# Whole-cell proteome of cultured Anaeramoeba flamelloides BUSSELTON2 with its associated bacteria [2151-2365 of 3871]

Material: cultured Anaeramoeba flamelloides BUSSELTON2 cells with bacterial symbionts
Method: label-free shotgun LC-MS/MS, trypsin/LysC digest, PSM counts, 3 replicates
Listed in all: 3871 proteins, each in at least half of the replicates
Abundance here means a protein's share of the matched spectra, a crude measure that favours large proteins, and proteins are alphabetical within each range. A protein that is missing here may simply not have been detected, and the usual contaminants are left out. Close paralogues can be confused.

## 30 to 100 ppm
Id,Description,Organism
M0812_00162,Dedicator of cytokinesis,Anaeramoeba flamelloides
M0812_00219,Tryptophan RNA-binding attenuator protein-like protein,Anaeramoeba flamelloides
M0812_00266,E3 ubiquitin-protein ligase ubr4,Anaeramoeba flamelloides
M0812_00371,Cullin-3a-related,Anaeramoeba flamelloides
M0812_00487,Small rab-related gtpase,Anaeramoeba flamelloides
M0812_00515,Guanine nucleotide-binding protein g(O) subunit alpha,Anaeramoeba flamelloides
M0812_00759,DNA replication complex GINS protein PSF2,Anaeramoeba flamelloides
M0812_00903,High mobility group protein dsp1,Anaeramoeba flamelloides
M0812_01034,EF-hand domain-containing protein,Anaeramoeba flamelloides
M0812_01080,Spry domain-containing socs box protein,Anaeramoeba flamelloides
M0812_01277,Polyadenylate-binding protein,Anaeramoeba flamelloides
M0812_01410,Transmembrane protein induced by tumor necrosis factor alpha,Anaeramoeba flamelloides
M0812_01690,Uncharacterized protein,Anaeramoeba flamelloides
M0812_01832,peptidylprolyl isomerase,Anaeramoeba flamelloides
M0812_02418,Protein networked 4a,Anaeramoeba flamelloides
M0812_02472,Lysophosphatidic acid phosphatase type,Anaeramoeba flamelloides
M0812_02514,Aspartate aminotransferase,Anaeramoeba flamelloides
M0812_02729,Poly(U)-binding-splicing factor puf60-b-related,Anaeramoeba flamelloides
M0812_02866,N-alpha-acetyltransferase 25 natb auxiliary subunit,Anaeramoeba flamelloides
M0812_03100,N-alpha-acetyltransferase 25 natb auxiliary subunit,Anaeramoeba flamelloides
M0812_03593,Ras-related protein rabd2a-like,Anaeramoeba flamelloides
M0812_03702,Alpha-mannosidase,Anaeramoeba flamelloides
M0812_03792,Peptidyl-prolyl cis-trans isomerase,Anaeramoeba flamelloides
M0812_04109,Developmentally-regulated gtp-binding protein,Anaeramoeba flamelloides
M0812_04149,NADH dehydrogenase ubiquinone flavoprotein,Anaeramoeba flamelloides
M0812_04287,Prefoldin subunit,Anaeramoeba flamelloides
M0812_04372,Signal recognition particle subunit SRP68,Anaeramoeba flamelloides
M0812_04435,Oxysterol-binding protein-related protein,Anaeramoeba flamelloides
M0812_04466,Uncharacterized protein,Anaeramoeba flamelloides
M0812_04519,Actin-related protein 2/3 complex subunit 5,Anaeramoeba flamelloides
M0812_04739,non-specific serine/threonine protein kinase,Anaeramoeba flamelloides
M0812_04767,Uncharacterized protein,Anaeramoeba flamelloides
M0812_04954,Btk-binding protein-related,Anaeramoeba flamelloides
M0812_05557,Ngep-related,Anaeramoeba flamelloides
M0812_05561,La-related protein,Anaeramoeba flamelloides
M0812_05699,Diaminopimelate decarboxylase 1,Anaeramoeba flamelloides
M0812_05852,Gtpase-activating protein bem3,Anaeramoeba flamelloides
M0812_06079,H/ACA ribonucleoprotein complex subunit 2,Anaeramoeba flamelloides
M0812_06172,NAD-dependent protein deacetylase,Anaeramoeba flamelloides
M0812_06304,Target of rapamycin complex subunit LST8,Anaeramoeba flamelloides
M0812_06318,Small ribosomal subunit protein uS2,Anaeramoeba flamelloides
M0812_06548,Target of rapamycin complex subunit LST8,Anaeramoeba flamelloides
M0812_06962,Tip120,Anaeramoeba flamelloides
M0812_07211,Nucleolar and coiled-body phosphoprotein,Anaeramoeba flamelloides
M0812_07397,Uncharacterized protein,Anaeramoeba flamelloides
M0812_07610,Elongation factor 1-alpha,Anaeramoeba flamelloides
M0812_07930,Protein disulfide-isomerase a6,Anaeramoeba flamelloides
M0812_08042,Guanine nucleotide-binding protein g(O) subunit alpha,Anaeramoeba flamelloides
M0812_08113,Glucosylceramidase,Anaeramoeba flamelloides
M0812_08250,Actin-related protein 2/3 complex subunit 5,Anaeramoeba flamelloides
M0812_08343,Ferredoxin/adrenodoxin,Anaeramoeba flamelloides
M0812_08390,Btk-binding protein-related,Anaeramoeba flamelloides
M0812_08434,Uncharacterized protein,Anaeramoeba flamelloides
M0812_08437,Actin-related protein 2/3 complex subunit 5,Anaeramoeba flamelloides
M0812_08542,NADPH--hemoprotein reductase,Anaeramoeba flamelloides
M0812_08927,Suppressor of swi4 1,Anaeramoeba flamelloides
M0812_09064,Zyxin/trip6,Anaeramoeba flamelloides
M0812_09133,BTB domain-containing protein,Anaeramoeba flamelloides
M0812_09172,Thioredoxin-like protein,Anaeramoeba flamelloides
M0812_09216,Inorganic pyrophosphatase,Anaeramoeba flamelloides
M0812_09976,Fluoroacetyl-CoA-specific thioesterase-like domain-containing protein,Anaeramoeba flamelloides
M0812_10595,Chitinase,Anaeramoeba flamelloides
M0812_10689,Protein disulfide isomerase,Anaeramoeba flamelloides
M0812_10881,DUF1805 domain-containing protein,Anaeramoeba flamelloides
M0812_11264,Sec23/Sec24 trunk domain-containing protein,Anaeramoeba flamelloides
M0812_11414,BTB domain-containing protein,Anaeramoeba flamelloides
M0812_11549,Ras-related protein rab-11b-like,Anaeramoeba flamelloides
M0812_11562,A-type inclusion protein,Anaeramoeba flamelloides
M0812_11735,Sel1-repeat-containing protein ybeq,Anaeramoeba flamelloides
M0812_11914,Sorting and assembly machinery component 50,Anaeramoeba flamelloides
M0812_12086,Snare protein,Anaeramoeba flamelloides
M0812_12111,Dynein light chain roadblock,Anaeramoeba flamelloides
M0812_12341,Thioredoxin-like protein,Anaeramoeba flamelloides
M0812_12447,Uncharacterized protein,Anaeramoeba flamelloides
M0812_12458,CBS domain-containing protein,Anaeramoeba flamelloides
M0812_12499,Ankyrin repeat-containing protein,Anaeramoeba flamelloides
M0812_12693,Nucleic acid binding protein,Anaeramoeba flamelloides
M0812_13152,C2 domain-containing protein,Anaeramoeba flamelloides
M0812_13487,Hsp70 family protein,Anaeramoeba flamelloides
M0812_13783,Calcineurin b,Anaeramoeba flamelloides
M0812_13978,26s proteasome non-atpase regulatory subunit,Anaeramoeba flamelloides
M0812_14383,Peptidase C1A papain C-terminal domain-containing protein,Anaeramoeba flamelloides
M0812_14594,Gtpase-activating protein,Anaeramoeba flamelloides
M0812_14636,dolichyl-phosphate beta-glucosyltransferase,Anaeramoeba flamelloides
M0812_14660,Calmodulin,Anaeramoeba flamelloides
M0812_14745,Ferredoxin-type protein naph,Anaeramoeba flamelloides
M0812_15402,Cytosolic fe-s cluster assembly factor nubp1,Anaeramoeba flamelloides
M0812_15506,Uncharacterized protein,Anaeramoeba flamelloides
M0812_15918,PSI domain-containing protein,Anaeramoeba flamelloides
M0812_15973,Activator of Hsp90 ATPase AHSA1-like N-terminal domain-containing protein,Anaeramoeba flamelloides
M0812_16041,Vesicle transport v-snare,Anaeramoeba flamelloides
M0812_16090,Ras family-domain-containing protein,Anaeramoeba flamelloides
M0812_16575,CUE domain-containing protein,Anaeramoeba flamelloides
M0812_16664,Nuclear pore membrane glycoprotein,Anaeramoeba flamelloides
M0812_16671,Selenoprotein f,Anaeramoeba flamelloides
M0812_16922,Resistance to inhibitors of cholinesterase protein 3 ric3,Anaeramoeba flamelloides
M0812_16985,Gnat family acetyltransferase,Anaeramoeba flamelloides
M0812_17183,Hydroxymethylglutaryl-CoA synthase,Anaeramoeba flamelloides
M0812_17277,26s proteasome non-atpase regulatory subunit,Anaeramoeba flamelloides
M0812_17646,Ubiquitin-conjugating enzyme family protein,Anaeramoeba flamelloides
M0812_17722,Phosphatidylglycerol/phosphatidylinositol transfer protein,Anaeramoeba flamelloides
M0812_17973,Probable cytosolic iron-sulfur protein assembly protein CIAO1 homolog,Anaeramoeba flamelloides
M0812_18137,BTB domain-containing protein,Anaeramoeba flamelloides
M0812_18406,Ankyrin repeat,Anaeramoeba flamelloides
M0812_18439,Rhodanese-related sulfurtransferases-related,Anaeramoeba flamelloides
M0812_18453,Nad p h oxidoreductase-related,Anaeramoeba flamelloides
M0812_18719,Eukaryotic translation initiation factor 3 subunit j,Anaeramoeba flamelloides
M0812_18988,Exported protein-related,Anaeramoeba flamelloides
M0812_19004,Protein kinase domain-containing protein,Anaeramoeba flamelloides
M0812_19056,Sel-1-like protein,Anaeramoeba flamelloides
M0812_19090,Btk-binding protein-related,Anaeramoeba flamelloides
M0812_19750,26s proteasome non-atpase regulatory subunit,Anaeramoeba flamelloides
M0812_19902,Nfu1 iron-sulfur cluster scaffold,Anaeramoeba flamelloides
M0812_19992,Transmembrane protein,Anaeramoeba flamelloides
M0812_20718,C2 calcium-dependent membrane targeting,Anaeramoeba flamelloides
M0812_20809,Tubulin-specific chaperone A,Anaeramoeba flamelloides
M0812_20888,Uncharacterized protein,Anaeramoeba flamelloides
M0812_21094,B box-type domain-containing protein,Anaeramoeba flamelloides
M0812_21234,Muscle-specific protein,Anaeramoeba flamelloides
M0812_21503,Sec23/Sec24 trunk domain-containing protein,Anaeramoeba flamelloides
M0812_21666,Hit family protein,Anaeramoeba flamelloides
M0812_21681,Inner membrane protein yaah,Anaeramoeba flamelloides
M0812_21749,Histone h1,Anaeramoeba flamelloides
M0812_21833,Uncharacterized protein,Anaeramoeba flamelloides
M0812_22183,Serine/threonine-protein kinase tnni3k-related,Anaeramoeba flamelloides
M0812_22266,PSI domain-containing protein,Anaeramoeba flamelloides
M0812_22513,Nebulette,Anaeramoeba flamelloides
M0812_22766,Uncharacterized protein,Anaeramoeba flamelloides
M0812_22824,N-acetyltransferase eco,Anaeramoeba flamelloides
M0812_23062,Rho gtpase-activating protein 68f,Anaeramoeba flamelloides
M0812_23405,O-phosphoseryl-tRNA(Sec) selenium transferase,Anaeramoeba flamelloides
M0812_23657,Import inner membrane translocase subunit tim23-related,Anaeramoeba flamelloides
M0812_23677,RNA recognition motif rrm domain containing protein,Anaeramoeba flamelloides
M0812_23678,2-hydroxyacid dehydrogenase,Anaeramoeba flamelloides
M0812_23906,Eukaryotic translation initiation factor 3 subunit,Anaeramoeba flamelloides
M0812_24010,Guanine deaminase,Anaeramoeba flamelloides
M0812_24231,Sec24-related protein,Anaeramoeba flamelloides
M0812_24240,Uncharacterized protein,Anaeramoeba flamelloides
M0812_24341,Tubulin-specific chaperone A,Anaeramoeba flamelloides
M0812_24715,Small ubiquitin-related modifier,Anaeramoeba flamelloides
M0812_24893,Rap1 gtpase-gdp dissociation stimulator,Anaeramoeba flamelloides
M0812_25088,Cellulose synthase operon protein c,Anaeramoeba flamelloides
M0812_25224,Gtpase-activating protein bem3,Anaeramoeba flamelloides
M0812_25468,Aldo/keto reductase,Anaeramoeba flamelloides
M0812_25569,Rich repeat and nacht domain-containing protein,Anaeramoeba flamelloides
M0812_25679,Adenylate kinase,Anaeramoeba flamelloides
M0812_25772,Cipa-like,Anaeramoeba flamelloides
M0812_25861,Phospholipase B-like,Anaeramoeba flamelloides
M0812_26567,Uncharacterized protein,Anaeramoeba flamelloides
M0812_26741,Integral membrane protein,Anaeramoeba flamelloides
M0812_26980,Protein transport protein SEC23,Anaeramoeba flamelloides
M0812_27003,Ras-like protein rasd,Anaeramoeba flamelloides
M0812_27237,Chascon isoform d-related,Anaeramoeba flamelloides
M0812_27313,Guanine nucleotide-binding protein g(O) subunit alpha,Anaeramoeba flamelloides
M0812_27316,60S ACIDIC ribosomal protein FAMILY MEMBER,Anaeramoeba flamelloides
M0812_27360,Heterogeneous nuclear ribonucleoprotein 87f-related,Anaeramoeba flamelloides
M0812_27426,Protein zer-1 homolog-like C-terminal domain-containing protein,Anaeramoeba flamelloides
M0812_27635,Rho/rac/cdc gtpase-activating protein,Anaeramoeba flamelloides
M0812_27667,Coatomer subunit epsilon,Anaeramoeba flamelloides
M0812_27802,Multifunctional fusion protein,Anaeramoeba flamelloides
M0812_28144,1-aminocyclopropane-1-carboxylate deaminase-related,Anaeramoeba flamelloides
M0812_28323,Guanine nucleotide-binding protein g(O) subunit alpha,Anaeramoeba flamelloides
M0812_28404,Uncharacterized protein,Anaeramoeba flamelloides
M0812_28711,Actin-related protein 2/3 complex subunit 5,Anaeramoeba flamelloides
M0812_28721,Zinc-type alcohol dehydrogenase-like protein c16a3.02c,Anaeramoeba flamelloides
M0812_28965,Methylthioribose-1-phosphate isomerase,Anaeramoeba flamelloides
M0812_29061,H/aca ribonucleoprotein complex subunit,Anaeramoeba flamelloides
M0812_29330,Neuroendocrine convertase,Anaeramoeba flamelloides
M0812_29405,Neuroendocrine convertase,Anaeramoeba flamelloides
M0812_29818,C2 domain-containing protein,Anaeramoeba flamelloides
M0812_30011,Lon protease homolog,Anaeramoeba flamelloides
M0812_30044,Grpe protein,Anaeramoeba flamelloides
M0812_30097,Translocon-associated protein,Anaeramoeba flamelloides
M0812_30122,Protein/nucleic acid deglycase dj-1,Anaeramoeba flamelloides
M0812_30183,Autophagy-related 18a isoform e,Anaeramoeba flamelloides
M0812_30184,Defective chorion-1 protein,Anaeramoeba flamelloides
M0812_30198,MRH domain-containing protein,Anaeramoeba flamelloides
WDP83821.1,MAG: AsmA family protein,Desulfobacter sp.
WDP84004.1,MAG: glycine betaine/L-proline ABC transporter substrate-binding protein ProX,Desulfobacter sp.
WDP84079.1,MAG: hypothetical protein HUN05_01985,Desulfobacter sp.
WDP84098.1,MAG: acetyl-CoA C-acyltransferase,Desulfobacter sp.
WDP84220.1,MAG: DNA topoisomerase (ATP-hydrolyzing) subunit B,Desulfobacter sp.
WDP84230.1,MAG: ABC transporter ATP-binding protein,Desulfobacter sp.
WDP84277.1,MAG: hydroxylamine reductase,Desulfobacter sp.
WDP84599.1,MAG: translation initiation factor IF-2,Desulfobacter sp.
WDP84697.1,MAG: membrane protein insertase YidC,Desulfobacter sp.
WDP84897.1,MAG: 4Fe-4S binding protein,Desulfobacter sp.
WDP85034.1,MAG: dissimilatory sulfite reductase-asociated protein DsvD,Desulfobacter sp.
WDP85036.1,MAG: cytochrome c3 family protein,Desulfobacter sp.
WDP85069.1,MAG: hypothetical protein HUN05_07900,Desulfobacter sp.
WDP85096.1,MAG: IS256 family transposase,Desulfobacter sp.
WDP85230.1,MAG: (Fe-S)-binding protein,Desulfobacter sp.
WDP85601.1,MAG: 30S ribosomal protein S21,Desulfobacter sp.
WDP85730.1,MAG: 50S ribosomal protein L19,Desulfobacter sp.
WDP85846.1,MAG: cytochrome ubiquinol oxidase subunit I,Desulfobacter sp.
WDP86097.1,MAG: M20/M25/M40 family metallo-hydrolase,Desulfobacter sp.
WDP86217.1,MAG: pyruvate kinase,Desulfobacter sp.
WDP86266.1,MAG: protein translocase subunit SecF,Desulfobacter sp.
WDP86563.1,MAG: type I methionyl aminopeptidase,Desulfobacter sp.
WDP86580.1,MAG: argininosuccinate lyase,Desulfobacter sp.
WDP86581.1,MAG: ornithine carbamoyltransferase,Desulfobacter sp.
WDP86725.1,MAG: tyrosine--tRNA ligase,Desulfobacter sp.
WDP86747.1,MAG: NADH-quinone oxidoreductase subunit NuoB,Desulfobacter sp.
WDP86830.1,MAG: methionine adenosyltransferase,Desulfobacter sp.
WDP86882.1,MAG: hypothetical protein HUN05_18575,Desulfobacter sp.
WDP86998.1,MAG: 2-oxoacid:ferredoxin oxidoreductase subunit beta,Desulfobacter sp.
WDP87086.1,MAG: DUF4445 domain-containing protein,Desulfobacter sp.
WDP87126.1,MAG: cysteine--tRNA ligase,Desulfobacter sp.
WDP87165.1,MAG: 50S ribosomal protein L17,Desulfobacter sp.
WDP87168.1,MAG: 30S ribosomal protein S11,Desulfobacter sp.
WDP87186.1,MAG: 50S ribosomal protein L23,Desulfobacter sp.
WDP87199.1,MAG: 50S ribosomal protein L33,Desulfobacter sp.
WDP87469.1,MAG: cold-shock protein,Desulfobacter sp.
WDP87585.1,MAG: glutamate-5-semialdehyde dehydrogenase,Desulfobacter sp.
WDP87672.1,MAG: Hsp20/alpha crystallin family protein,Desulfobacter sp.